Homo sapiens AOX1 (Aldehyde oxidase)

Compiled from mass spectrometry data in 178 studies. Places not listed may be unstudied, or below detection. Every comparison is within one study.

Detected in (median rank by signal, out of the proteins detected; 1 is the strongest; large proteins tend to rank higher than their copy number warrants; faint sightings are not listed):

  hepatocytes — #48 of 3500 (7 studies, 31 to 250)
  liver microtissues — #52 of 1300 (1 study)
  liver — #120 of 4700 (21 studies, middle half 67 to 210)
  primary hepatocytes — #140 of 4900 (3 studies, 120 to 300)
  bile — #120 of 2000 (2 studies, 88 to 140)
  adrenal medulla — #140 of 2400 (1 study)
  kidney tubulointerstitium — #230 of 6800 (1 study)
  metastatic pancreatic ductal adenocarcinoma tumor — #310 of 7000 (1 study)
  kidney cortex — #250 of 4600 (2 studies, 240 to 260)
  adrenal gland — #340 of 6300 (3 studies, 110 to 720)
  synovial fibroblasts — #350 of 6000 (1 study)
  HepaRG cells — #280 of 2200 (3 studies, 75 to 540)
  hepatocyte spheroids — #350 of 3200 (3 studies, 210 to 710)
  soleus muscle — #470 of 5800 (1 study)
  liver spheroids — #380 of 3700 (2 studies, 240 to 520)
  synovial membrane — #580 of 7000 (1 study)
  brown adipocytes — #400 of 3100 (1 study)
  testis — #580 of 5700 (1 study)
  exocrine pancreas — #590 of 5800 (2 studies, 550 to 620)
  pancreatic stroma — #370 of 2000 (1 study)
  pancreas — #430 of 2600 (6 studies, 120 to 690)
  liver perfusate — #120 of 170 (1 study)
  skeletal muscle myotubes — #570 of 3400 (2 studies, 150 to 990)
  SGBS preadipocytes — #540 of 2600 (1 study)
  kidney — #620 of 3200 (7 studies, 210 to 830)
  sperm — #720 of 4000 (5 studies, 440 to 2600)
  blood — #350 of 950 (1 study)
  dermal interstitial fluid — #490 of 1300 (1 study)
  visceral adipose tissue — #680 of 2300 (3 studies, 380 to 1000)
  nasal mucosa — #930 of 4000 (1 study)
  kidney tubules — #1000 of 5000 (1 study)
  thrombus — #740 of 2300 (1 study)
  exocrine pancreas parenchyma — #780 of 2500 (1 study)
  myospheres — #800 of 2500 (1 study)
  skin — #1000 of 3600 (6 studies, 420 to 2100)
  liver metastasis — #1500 of 7000 (1 study)
  cholangiocytes — #1600 of 7500 (1 study)
  olfactory mucosa — #1100 of 3300 (1 study)
  adipocytes — #1200 of 3700 (2 studies, 250 to 2200)
  urine — #940 of 2100 (2 studies, 530 to 1300)
  dermis — #1100 of 2500 (2 studies, 700 to 1500)
  renal proximal tubular epithelial cells — #2000 of 7500 (1 study)
  mesenchymal stem cells — #1800 of 6300 (1 study)
  pancreatic tumor — #2100 of 8200 (2 studies, 1400 to 2800)
  HepAD38 cells — #1600 of 4400 (1 study)
  temporal artery — #1500 of 4200 (1 study)
  renal proximal tubular epithelial cells (Homo sapiens with BK polyomavirus) — #2100 of 7500 (1 study)
  meningioma — #980 of 1600 (2 studies, 680 to 1300)
  pleura — #1900 of 5500 (1 study)
  dermal fibroblasts — #1900 of 5700 (3 studies, 1800 to 2500)
  pancreatic neuroendocrine neoplasm — #2200 of 7000 (1 study)
  pancreatic islets — #1900 of 4700 (3 studies, 560 to 2100)
  melanoma — #2400 of 7300 (1 study)
  seminal vesicle — #1200 of 1800 (1 study)
  subcutaneous adipose tissue — #2100 of 3900 (2 studies, 1200 to 2900)
  bile duct — #2200 of 4600 (1 study)
  femoral artery — #2000 of 3600 (1 study)
  meninges — #1900 of 3100 (1 study)
  cultured adipocytes — #2700 of 6000 (1 study)
  skin fibroblasts — #2500 of 4900 (4 studies, 1900 to 3300)
  lung — #2400 of 4600 (4 studies, 1200 to 3700)
  mitral valve — #2100 of 3000 (1 study)
  right atrium — #2800 of 5300 (1 study)
  2-cell embryo — #3000 of 6100 (1 study)
  breast — #3400 of 7300 (1 study)
  articular chondrocytes — #3600 of 7200 (1 study)
  left atrium — #3100 of 5300 (1 study)
  Merkel cell carcinoma xenograft tumor (Homo sapiens with Mus musculus) — #4500 of 11000 (1 study)
  cardiac organoids — #3000 of 5000 (2 studies, 2300 to 3800)
  HepG2 cells — #3700 of 7200 (9 studies, middle half 3200 to 4900)
  germinal vesicle oocytes — #3400 of 6000 (1 study)
  myocardium — #3500 of 6000 (1 study)
  thoracic aorta — #3700 of 6800 (1 study)
  induced neurons — #4100 of 8100 (2 studies, 3800 to 4400)
  bone marrow mesenchymal stem cells — #4000 of 7100 (1 study)
  midbrain organoids — #3800 of 6300 (1 study)
  VL-17A cells — #4200 of 6100 (1 study)
  SUM159PT cells — #4600 of 7200 (1 study)
  osteoblasts — #4600 of 7100 (1 study)
  urothelial cells (Homo sapiens with BK polyomavirus) — #5000 of 7500 (1 study)
  urothelial cells — #5100 of 7500 (1 study)
  ovarian tumor — #5700 of 8900 (1 study)
  kidney tubular epithelial cells — #5900 of 9200 (1 study)
  iPSC-derived dopaminergic neurons — #5800 of 8800 (1 study)
  head and neck squamous cell carcinoma tumor — #6300 of 9200 (1 study)
  PC-3 cells — #6300 of 9000 (1 study)

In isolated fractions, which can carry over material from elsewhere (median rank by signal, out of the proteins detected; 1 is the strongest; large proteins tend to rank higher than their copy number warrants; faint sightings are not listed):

  primary hepatocytes, culture medium — #24 of 870 (1 study)
  liver, microsomes — #80 of 3800 (1 study)
  liver, low-speed pellet — #85 of 3600 (1 study)
  blood, depleted of abundant proteins — #87 of 710 (1 study)
  liver, RIPA-soluble fraction — #180 of 2200 (1 study)
  liver, S9 fraction — #120 of 850 (1 study)
  liver, mitochondria — #92 of 480 (1 study)
  HepaRG cells, culture medium — #130 of 640 (1 study)
  cerebral organoids, extracellular vesicles — #260 of 1300 (1 study)
  liver, RIPA-insoluble fraction — #390 of 1600 (1 study)
  iPSC-derived astrocytes, extracellular vesicles — #1100 of 3600 (1 study)

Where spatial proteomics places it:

  cytosol — SGBS adipocytes, SGBS preadipocytes

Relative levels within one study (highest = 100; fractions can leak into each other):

  hepatocytes 100, Kupffer cells 3, hepatic stellate cells 1, liver sinusoidal endothelial cells 1
  COG-LL-402h cells 100, MHH-CALL-3 cells 70, COG-LL-319h cells 66, MN-60 cells 16, down to MOLT-16 cells 1

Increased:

  human ASC/TERT1 adipose-derived mesenchymal stem cells carrying an empty vector; osteogenic induction for 14 days vs growth medium (day 0), mock control cells: 4.3x (n=3)
  human ASC/TERT1 adipose-derived mesenchymal stem cells carrying a control shRNA vector; osteogenic induction for 14 days vs growth medium (day 0), control shRNA cells: 3.2x (n=3)
  high-abundance-protein-depleted serum from adult humans; COVID-19 patients vs healthy controls: 1.8x (n=7)
  human bone marrow-derived mesenchymal stromal cells expanded in culture; adipogenic differentiation (14 days) vs undifferentiated: 7.5x (n=5)
  normal human dermal fibroblasts cultured in vitro; conversion into adipocyte-like cells vs non-converted fibroblasts: 3.9x (n=6)
  adipocytes differentiated in culture from stromal vascular fraction cells of human subcutaneous adipose tissue; rosiglitazone vs solvent control: 2.8x (n=7)
  human hiPSC-derived Ngn2-induced neurons vs human hiPSCs; Ngn2-induced neurons (18 days) vs hiPSCs: 7.8x (n=2)
  day-12 induced neurons derived from human H9 embryonic stem cells; FAM134A/B/C triple knockout vs wild type: 1.4x (n=3)
  day-12 induced neurons derived from human H9 embryonic stem cells; FAM134A/B/C and TEX264 quadruple knockout vs wild type: 1.3x (n=3)
  day-12 induced neurons derived from human H9 embryonic stem cells; FAM134A/B/C, TEX264 and CCPG1 quintuple knockout vs wild type: 1.7x (n=3)
  human iPSC-derived cells carrying doxycycline-inducible NGN2, cultured feeder-free; day 14 of neuronal induction vs undifferentiated iPSCs: quantified only in Day 14 neurons (n=3)
  human iPSC-derived cardiomyocytes; day 60 vs day 5 of maturation, cTnC D65A mutant: quantified only in D65A day 60 flat (n=3)
  human KOLF2.1J iPSCs differentiated into neurons in culture; day 14 of neuronal differentiation vs undifferentiated iPSCs: 2.9x (n=5)
  human KOLF2.1J iPSCs differentiated into neurons in culture; day 21 of neuronal differentiation vs undifferentiated iPSCs: 5.5x (n=5)
  human KOLF2.1J iPSCs differentiated into neurons in culture; day 28 of neuronal differentiation vs undifferentiated iPSCs: 6.6x (n=5)
  fresh-frozen tumour tissue from patients with liver or bile duct cancers; hepatocellular carcinoma vs intrahepatic cholangiocarcinoma on normal liver: 5.4x (n=6)
  human mesenchymal stem cells during induced adipogenic differentiation; day 2 vs day 0 of adipogenic induction, no inhibitor: 3.4x (n=3)
  human OCI-Ly18 diffuse large B cell lymphoma cells; DOT1L inhibitor plus EZH2 inhibitor vs DMSO: 1.8x (n=4)
  human ReNcell neural stem cells differentiated into neurons; day 3 vs day 0 of neuronal induction, 2D culture: 2x (n=2)
  human ReNcell neural stem cells differentiated into neurons; day 8 vs day 0 of neuronal induction, 2D culture: 5.5x (n=2)
  human ReNcell neural stem cells differentiated into neurons; day 18 vs day 0 of neuronal induction, 2D culture: 9.2x (n=2)
  human ReNcell neural stem cells differentiated into neurons; day 8 vs day 0 of neuronal induction, 3D culture: 1.6x (n=2)
  human ReNcell neural stem cells differentiated into neurons; day 18 vs day 0 of neuronal induction, 3D culture: 5.6x (n=2)
  urine of people in living kidney transplantation; recipients 4 weeks after transplantation vs donors before transplantation: 1.7x (n=23)

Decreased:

  adrenal gland tissue from children; adrenocortical tumour vs normal adrenal tissue: 2.7x (n=32)
  surgically resected breast tissue from patients with triple-negative breast cancer; triple-negative breast tumor vs matched adjacent non-tumor tissue: 3.9x (n=9)
  cultured human cells (FamC set); Torin plus ATR inhibitor vs Torin alone: 1.5x (n=4)
  embryoid bodies differentiated from human H9 embryonic stem cells vs human H9 embryonic stem cells; embryoid body differentiation vs undifferentiated stem cells: 1.4x (n=3)
  embryoid bodies differentiated from human HS980 embryonic stem cells vs human HS980 embryonic stem cells; embryoid body differentiation vs undifferentiated stem cells: 1.7x (n=3)
  microdissected parenchymal regions of pancreas from pancreatic ductal adenocarcinoma patients; neoplastic parenchyma vs histologically healthy acinar parenchyma: 4.3x (n=9)
  differentiated human HepaRG hepatocyte-like cells; high-dose deoxynivalenol vs DMSO vehicle: 1.6x (n=4)
  proliferative early-passage human IMR90 lung fibroblasts; Inflachromene (5 days) vs untreated: 1.8x (n=3)
  proliferative early-passage human IMR90 lung fibroblasts; DMAG-17 (3 days) vs untreated: 1.6x (n=3)
  H9 human embryonic stem cells differentiating into induced neurons by NGN2 induction; day 2 vs day 0 of neuronal differentiation: 1.5x (n=2)
  H9 human embryonic stem cells differentiating into induced neurons by NGN2 induction; day 4 vs day 0 of neuronal differentiation: 2.1x (n=2)
  H9 human embryonic stem cells differentiating into induced neurons by NGN2 induction; day 6 vs day 0 of neuronal differentiation: 2.7x (n=2)
  H9 human embryonic stem cells differentiating into induced neurons by NGN2 induction; day 10 vs day 0 of neuronal differentiation: 1.4x (n=2)
  human induced pluripotent stem cells 201B7 vs human dermal fibroblasts HDF1388 in culture; iPSC 201B7 vs parental dermal fibroblasts: 10x (n=3)
  human Ff-I01 iPSCs differentiated into hepatocyte-like cells in 2D culture; day 4 of differentiation vs day 0 iPSCs: 2.3x (n=2)
  liver tissue from patients with hepatocellular carcinoma; hepatocellular carcinoma tumor vs adjacent non-tumor tissue: 5.1x (n=124)
  liver tissue of hepatocellular carcinoma patients; hepatocellular carcinoma tumor vs matched adjacent non-tumor tissue: 3.4x (n=8)
  formalin-fixed paraffin-embedded liver tissue from patients with hepatocellular carcinoma; lymphocyte-rich hepatocellular carcinoma vs adjacent normal tissue: 2.4x (n=13)
  immune cell-depleted cell pellets (tumor, hepatocyte and stromal cells) from liver tissue of patients with hepatocellular carcinoma; hepatocellular carcinoma tumor vs adjacent non-tumorous liver: 2.7x (n=29)
  RIPA-soluble protein fraction of human liver tissue; severe alcohol-related hepatitis vs healthy liver: 2.9x (n=11)
  RIPA-soluble protein fraction of human liver tissue; alcohol-related cirrhosis vs healthy liver: 2.7x (n=11)
  RIPA-insoluble protein fraction of human liver tissue; severe alcohol-related hepatitis vs healthy liver: 1.8x (n=11)
  early-stage non-small cell lung cancer tumours; squamous cell carcinoma vs adenocarcinoma: 1.3x (n=32)
  early-stage non-small cell lung cancer tumours; large cell carcinoma vs adenocarcinoma: 1.4x (n=22)
  human NCI-H1944 lung adenocarcinoma cells; IFN-γ (24 h) vs no IFN-γ, both with negative control siRNA: 1.7x (n=3)
  human NCI-H1944 lung adenocarcinoma cells; IFN-γ (48 h) vs no IFN-γ, both with negative control siRNA: 1.6x (n=3)
  human NCI-H1944 lung adenocarcinoma cells; IFN-γ (24 h) vs no IFN-γ, both with PTP4A1 siRNA: 1.7x (n=3)
  human NCI-H1944 lung adenocarcinoma cells; IFN-γ (48 h) vs no IFN-γ, both with PTP4A1 siRNA: 1.6x (n=3)
  formalin-fixed paraffin-embedded pancreas tissue from people; acinar cell carcinoma vs normal: 33x (n=9)
  formalin-fixed paraffin-embedded pancreas tissue from people; pancreatoblastoma vs normal: 190x (n=9)
  formalin-fixed paraffin-embedded pancreas tissue from people; pancreatic ductal adenocarcinoma vs normal: 52x (n=9)
  human PC3 cells; compound T (48 h) vs DMSO: quantified only in PC3 DMSO (n=3)
  laser-microdissected cells from formalin-fixed prostate tissue of a patient with signet ring cell carcinoma; signet ring carcinoma cells vs non-cancerous epithelial cells: 2.6x (n=3)
  in vitro differentiated human SGBS adipocytes; 10 µM TBBPA vs DMSO (4 days): 2.1x (n=4)
  in vitro differentiated human SGBS adipocytes; 10 µM TBBPS vs DMSO (4 days): 1.5x (n=4)
  in vitro differentiated human SGBS adipocytes; 10 µM TCBPA vs DMSO (4 days): 2x (n=4)
  in vitro differentiated human SGBS adipocytes; 10 µM TBBPA vs DMSO (8 days): 2.4x (n=4)
  in vitro differentiated human SGBS adipocytes; 10 µM TCBPA vs DMSO (8 days): 2.4x (n=4)
  full-thickness skin biopsies from leg wounds of healthy older adults; 7 days after wounding vs 1 day after wounding: 1.4x (n=14)

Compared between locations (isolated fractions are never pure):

  Homo sapiens; cultured fibroblasts vs cultured keratinocytes: 4.7x lower (n=5)
  Homo sapiens; hepatic stellate cells vs hepatocytes: 550x lower (n=3)
  Homo sapiens; liver sinusoidal endothelial cells vs hepatocytes: 2000x lower (n=3)
  Homo sapiens; islets vs exocrine tissue, non-pregnant: 5.9x lower (n=6)
  Homo sapiens; fibroblast-like synoviocytes vs mesenchymal stromal cells: 140x higher (n=5)
  Homo sapiens; whole adipose tissue vs stromal vascular fraction: 1.6x higher (n=7)